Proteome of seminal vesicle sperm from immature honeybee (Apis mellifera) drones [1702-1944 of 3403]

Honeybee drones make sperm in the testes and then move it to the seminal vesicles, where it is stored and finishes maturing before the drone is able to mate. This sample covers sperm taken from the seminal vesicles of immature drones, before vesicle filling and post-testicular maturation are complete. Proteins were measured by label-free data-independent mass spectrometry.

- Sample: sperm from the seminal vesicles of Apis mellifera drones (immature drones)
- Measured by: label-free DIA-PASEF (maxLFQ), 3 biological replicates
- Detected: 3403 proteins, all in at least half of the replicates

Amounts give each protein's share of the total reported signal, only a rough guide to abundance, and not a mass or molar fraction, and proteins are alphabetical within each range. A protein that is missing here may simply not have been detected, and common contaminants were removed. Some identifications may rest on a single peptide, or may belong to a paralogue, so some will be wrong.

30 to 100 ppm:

| gene or accession | protein |
| --- | --- |
| 100576174 | Uncharacterized protein LOC100576174 |
| 100577151 | Uncharacterized protein LOC100577151 |
| 100578614 | Tctex1 domain-containing protein 1 |
| 102655461 | Uncharacterized protein LOC102655461 |
| 107966087 | Uncharacterized protein LOC107966087 |
| 408276 | RNA helicase |
| 408391 | AP-1 complex subunit mu-1 |
| 408615 | Nuclear transcription factor Y subunit gamma |
| 408987 | Sortilin-related receptor |
| 409125 | Mitogen-activated protein kinase kinase kinase 4 |
| 409132 | Sorting nexin-12 |
| 409355 | Glutaredoxin 3 |
| 410071 | Glycerol-3-phosphate phosphatase |
| 410080 | Spermine synthase isoform X1 |
| 410100 | Eukaryotic translation initiation factor 3 subunit B |
| 410103 | Partner of Y14 and mago |
| 410241 | Ras-related protein Rab-10 |
| 410263 | Transmembrane GTPase Marf isoform X2 |
| 410278 | Inorganic phosphate cotransporter isoform X2 |
| 410376 | Large ribosomal subunit protein mL62 |
| 410554 | methylcrotonoyl-CoA carboxylase |
| 410607 | Charged multivesicular body protein 3 |
| 410616 | Xaa-Pro aminopeptidase ApepP isoform X1 |
| 410638 | Aromatic-L-amino-acid decarboxylase |
| 410690 | Haloacid dehalogenase-like hydrolase domain-containing 5 |
| 410883 | Charged multivesicular body protein 6 |
| 410916 | Translocation protein SEC62 |
| 411091 | RNA-binding protein 34 |
| 411299 | Golgi resident protein GCP60 |
| 411581 | Phosphopantothenate--cysteine ligase |
| 411816 | Dynein light intermediate chain |
| 411858 | ATPase family AAA domain-containing protein 1-B |
| 411909 | Ran GTPase-activating protein 1 isoform X1 |
| 411936 | Prefoldin subunit 5 |
| 412082 | Ubiquinone biosynthesis O-methyltransferase, mitochondrial |
| 412341 | Alpha-methylacyl-CoA racemase |
| 412366 | NFU1 iron-sulfur cluster scaffold homolog, mitochondrial |
| 412367 | Large ribosomal subunit protein uL15m |
| 412445 | Flavin reductase (NADPH) isoform X1 |
| 412464 | Nuclear pore complex protein Nup214 |
| 413000 | Proton-coupled amino acid transporter-like protein pathetic |
| 413053 | Serine-threonine kinase receptor-associated protein |
| 413299 | Proteasomal ubiquitin receptor ADRM1 isoform X1 |
| 413655 | 3-oxoacyl-[acyl-carrier-protein] synthase |
| 413670 | Uncharacterized F-box/LRR-repeat protein C02F5.7 isoform X2 |
| 413724 | TraB domain-containing protein |
| 413794 | Translin |
| 551009 | Sugar phosphate phosphatase |
| 551119 | Pyridoxal phosphate homeostasis protein |
| 551331 | Splicing factor 3B subunit 1 isoform X1 |
| 551438 | Actin-related protein 1 |
| 551546 | BAG family molecular chaperone regulator 2 |
| 551584 | Small ribosomal subunit protein bS6m |
| 551602 | Ras GTPase-activating protein-binding protein 2 |
| 551939 | 28S ribosomal protein S35, mitochondrial |
| 551957 | Headcase protein isoform X1 |
| 552034 | Toll-interacting protein |
| 552056 | Eukaryotic translation initiation factor 3 subunit L |
| 552073 | Arylsulfatase B |
| 552151 | DnaJ homolog subfamily C member 1 |
| 552152 | 28S ribosomal protein S24, mitochondrial |
| 552282 | Probable Bax inhibitor 1 |
| 552299 | Myosin-IA isoform X1 |
| 552316 | GMP reductase |
| 552326 | Uncharacterized protein LOC552326 |
| 552501 | Calcium load-activated calcium channel |
| 552586 | Cytochrome c oxidase assembly factor 7 homolog |
| 724164 | Large ribosomal subunit protein uL30m |
| 724263 | Large ribosomal subunit protein mL51 |
| 724328 | Arrestin domain-containing protein 17 |
| 724467 | Iron-sulfur cluster assembly 2 homolog, mitochondrial |
| 724708 | Large ribosomal subunit protein uL23m |
| 724966 | Large ribosomal subunit protein eL39 |
| 725669 | Large ribosomal subunit protein mL64 |
| 725740 | Uncharacterized protein LOC725740 |
| 725922 | Mitochondrial basic amino acids transporter |
| 725961 | Protein MIX23 |
| 726009 | Malignant T-cell-amplified sequence 1 homolog |
| 726196 | Ubiquitin-fold modifier 1 |
| 726336 | Splicing factor 3B subunit 2 |
| 726689 | Prefoldin subunit 1 |
| 726965 | Uncharacterized protein LOC726965 |
| 727261 | Protein odr-4 homolog |
| A0A7M7FZ18 | Metaxin-2 isoform X2 |
| A0A7M7G020 | TOM1-like protein 2 isoform X1 |
| A0A7M7G1S9 | Sjoegren syndrome nuclear autoantigen 1 homolog isoform X1 |
| A0A7M7GEB4 | ADP-ribosylation factor GTPase-activating protein 2 isoform X1 |
| A0A7M7GIK3 | Selenoprotein F |
| A0A7M7GJS6 | Regulator of microtubule dynamics protein 1 |
| A0A7M7GJW5 | Nuclear pore complex protein Nup54 isoform X1 |
| A0A7M7GKT3 | Plasminogen activator inhibitor 1 RNA-binding protein isoform X2 |
| A0A7M7GL03 | Angiotensin-converting enzyme |
| A0A7M7GMV2 | Protein YIF1 |
| A0A7M7GNW9 | Protein angel isoform X2 |
| A0A7M7GQ90 | Large ribosomal subunit protein uL3m |
| A0A7M7GQV2 | Vigilin |
| A0A7M7GRX7 | Carboxylic ester hydrolase |
| A0A7M7GS98 | Acyl-CoA-binding domain-containing protein 4 isoform X1 |
| A0A7M7GTJ4 | Cilia- and flagella-associated protein 65 isoform X1 |
| A0A7M7GUZ2 | 60S ribosomal protein L36 |
| A0A7M7GV56 | Mitochondrial intermembrane space import and assembly protein 40-B |
| A0A7M7GW46 | Tyrosine-protein kinase |
| A0A7M7GXB7 | WW domain-binding protein 2 isoform X1 |
| A0A7M7GXH1 | Syntaxin-7 |
| A0A7M7GYF5 | Ubiquitin recognition factor in ER-associated degradation protein 1 isoform X2 |
| A0A7M7GYV4 | Stromal interaction molecule homolog isoform X3 |
| A0A7M7H0G4 | Coiled-coil domain-containing protein 25 |
| A0A7M7H0M2 | Eukaryotic translation initiation factor 3 subunit E |
| A0A7M7H7R4 | Phosphomannomutase |
| A0A7M7IGS2 | Acidic leucine-rich nuclear phosphoprotein 32 family member A isoform X1 |
| A0A7M7IHI9 | serine C-palmitoyltransferase |
| A0A7M7IK58 | Uncharacterized protein LOC550975 isoform X3 |
| A0A7M7L3P0 | glutamine--tRNA ligase |
| A0A7M7LK80 | Uncharacterized protein LOC100576945 |
| A0A7M7LNR9 | Major facilitator superfamily (MFS) profile domain-containing protein |
| A0A7M7LRB6 | Exportin-7 isoform X1 |
| A0A7M7R2H6 | PID domain-containing protein |
| A0A7M7R5G5 | Ubiquitin-associated domain-containing protein 1 |
| A0A7M7R7K6 | sphingomyelin phosphodiesterase |
| A0A7M7R8P8 | Transcriptional coactivator p15 (PC4) C-terminal domain-containing protein |
| A0A7M7SQN0 | Phospholipid/glycerol acyltransferase domain-containing protein |
| A0A7M7SS59 | mannose-6-phosphate isomerase |
| A0A7M7TFC1 | CDP-diacylglycerol--inositol 3-phosphatidyltransferase |
| CBS | Cystathionine beta-synthase |
| CYB | Cytochrome b |
| egh | Beta-1,4-mannosyltransferase egh |
| hbg3 | alpha-glucosidase |
| LOC100576150 | MYCBP-associated protein-like |
| LOC100576405 | AT-rich interactive domain-containing protein 5B isoform X3 |
| LOC100576703 | Sarcalumenin isoform X2 |
| LOC100576717 | Restin homolog |
| LOC100576801 | Malate dehydrogenase, cytoplasmic isoform X1 |
| LOC100577165 | Uncharacterized protein LOC100577165 isoform X1 |
| LOC100577192 | Very-long-chain (3R)-3-hydroxyacyl-CoA dehydratase |
| LOC100577364 | FERM, ARHGEF and pleckstrin domain-containing protein 1 isoform X2 |
| LOC100577584 | Uncharacterized protein |
| LOC100577607 | Dehydrogenase/reductase SDR family member 4 |
| LOC100577711 | Uncharacterized protein LOC100577711 |
| LOC100577803 | Uncharacterized protein LOC100577803 |
| LOC100577833 | Histone H1.2 |
| LOC100578132 | Glutamate--cysteine ligase |
| LOC102653955 | Protein NDUFAF4 homolog |
| LOC102655407 | RNA helicase |
| LOC102655764 | Uncharacterized protein LOC102655764 |
| LOC102656560 | Sperm-tail PG-rich repeat-containing protein 2-like |
| LOC102656885 | Uncharacterized protein LOC102656885 |
| LOC107964404 | Protein phosphatase 1B isoform X1 |
| LOC107965749 | Acyl-CoA Delta(11) desaturase-like |
| LOC113218571 | Hydrocephalus-inducing protein-like |
| LOC113218627 | Uncharacterized protein LOC113218627 |
| LOC113218874 | LOW QUALITY PROTEIN: uncharacterized protein LOC113218874 |
| LOC113219050 | Uncharacterized protein LOC113219050 |
| LOC408434 | EGF domain-specific O-linked N-acetylglucosamine transferase |
| LOC408607 | SEC23-interacting protein isoform X1 |
| LOC408695 | Uncharacterized protein LOC408695 |
| LOC408882 | Septin |
| LOC409007 | Heterogeneous nuclear ribonucleoprotein K isoform X3 |
| LOC409129 | Small ribosomal subunit protein uS10m |
| LOC409232 | 18S rRNA aminocarboxypropyltransferase |
| LOC409243 | A-kinase anchor protein 9 isoform X5 |
| LOC409439 | Protein transport protein Sec24C |
| LOC409440 | Armadillo-like helical domain-containing protein 3 isoform X1 |
| LOC409886 | Protein Mo25 isoform X3 |
| LOC409893 | Protein alan shepard isoform X5 |
| LOC410021 | Protein Skeletor, isoforms B/C isoform X1 |
| LOC410118 | heparosan-N-sulfate-glucuronate 5-epimerase |
| LOC410161 | Afadin isoform X12 |
| LOC410167 | Uncharacterized protein LOC410167 |
| LOC410283 | Transmembrane protein 222 |
| LOC410339 | Transcription termination factor 3, mitochondrial |
| LOC410601 | Cilia- and flagella-associated protein 206 |
| LOC410831 | non-specific serine/threonine protein kinase |
| LOC410890 | Protein seele |
| LOC410993 | Valacyclovir hydrolase |
| LOC411006 | Endoplasmic reticulum lectin 1 |
| LOC411177 | SOSS complex subunit A homolog |
| LOC411347 | Peripheral plasma membrane protein CASK isoform X6 |
| LOC411391 | Thioredoxin-related transmembrane protein 2 homolog |
| LOC411392 | Protein Red |
| LOC411483 | E3 UFM1-protein ligase 1 homolog |
| LOC411637 | Rab3 GTPase-activating protein catalytic subunit |
| LOC412401 | Low-density lipoprotein receptor isoform X6 |
| LOC412426 | Ubiquinone biosynthesis monooxygenase COQ6, mitochondrial |
| LOC412436 | Protein CASC1 isoform X1 |
| LOC412536 | Leukocyte elastase inhibitor |
| LOC412612 | Carbohydrate sulfotransferase 4 isoform X1 |
| LOC412721 | Nuclear pore complex protein Nup154 isoform X1 |
| LOC412817 | Importin-4 |
| LOC412893 | Hemicentin-2 isoform X5 |
| LOC413153 | calcium/calmodulin-dependent protein kinase |
| LOC413286 | Cyclin-dependent kinase-like 4 isoform X1 |
| LOC413328 | Phospholipid-transporting ATPase |
| LOC413579 | alpha-1,2-Mannosidase |
| LOC413607 | Golgin-84 |
| LOC414001 | mRNA guanylyltransferase |
| LOC550695 | Carnitine O-palmitoyltransferase 1, liver isoform isoform X1 |
| LOC550749 | C-1-tetrahydrofolate synthase, cytoplasmic |
| LOC550935 | Splicing factor 3B subunit 3 |
| LOC551088 | Asparagine--tRNA ligase, cytoplasmic |
| LOC551102 | S-adenosylmethionine synthase |
| LOC551180 | Aminopeptidase |
| LOC551313 | Calcineurin subunit B type 2 |
| LOC551623 | Nucleolysin TIAR isoform X1 |
| LOC551672 | Protein FAM114A2 |
| LOC551762 | Adenosylhomocysteinase |
| LOC551817 | Peptidyl-prolyl cis-trans isomerase |
| LOC551976 | Calcium-binding mitochondrial carrier protein SCaMC-2 isoform X1 |
| LOC552063 | E3 ubiquitin-protein ligase MARCHF5 |
| LOC552249 | Alpha-mannosidase |
| LOC552342 | Lysophospholipid acyltransferase 2 |
| LOC552371 | ATP-binding cassette sub-family G member 1 isoform X1 |
| LOC552375 | NPC intracellular cholesterol transporter 1 isoform X4 |
| LOC552420 | KICSTOR complex protein C12orf66 homolog isoform X1 |
| LOC552482 | Protoporphyrinogen oxidase |
| LOC552641 | 39S ribosomal protein L2, mitochondrial |
| LOC552843 | Uncharacterized protein LOC552843 |
| LOC724162 | 28S ribosomal protein S9, mitochondrial |
| LOC724421 | Fibrillin-2 |
| LOC724647 | Uncharacterized protein LOC724647 isoform X1 |
| LOC724826 | Protein EFR3 homolog cmp44E isoform X2 |
| LOC724874 | Facilitated trehalose transporter Tret1 isoform X3 |
| LOC725269 | Protein bark beetle |
| LOC725569 | UDP-xylose and UDP-N-acetylglucosamine transporter |
| LOC725756 | Beta-galactosidase |
| LOC725877 | Carbonic anhydrase |
| LOC725980 | 28S ribosomal protein S36, mitochondrial |
| LOC726000 | 28S ribosomal protein S22, mitochondrial |
| LOC726044 | Unconventional myosin-XVIIIa isoform X7 |
| LOC726054 | Transport and Golgi organization 2 homolog |
| LOC726213 | Glycosylated lysosomal membrane protein |
| LOC726231 | Uncharacterized protein LOC726231 isoform X6 |
| LOC726456 | Unconventional myosin-Va isoform X6 |
| LOC726483 | isoleucine--tRNA ligase |
| LOC726646 | Probable cytochrome P450 6a13 |
| LOC726668 | PDZ and LIM domain protein 3 isoform X2 |
| LOC726823 | Pyrimidodiazepine synthase |
| LOC726852 | Cytochrome b5 domain-containing protein 1 |
| LOC726991 | Kinesin light chain |
| LOC727312 | Golgi-specific brefeldin A-resistance guanine nucleotide exchange factor 1 |
| LOC727354 | Vacuolar protein sorting-associated protein VTA1 homolog |
| LOC727432 | Protein phosphatase inhibitor 2 isoform X1 |
| LOC727534 | ADP-ribose pyrophosphatase, mitochondrial isoform X2 |
| Rep | Rab proteins geranylgeranyltransferase component A |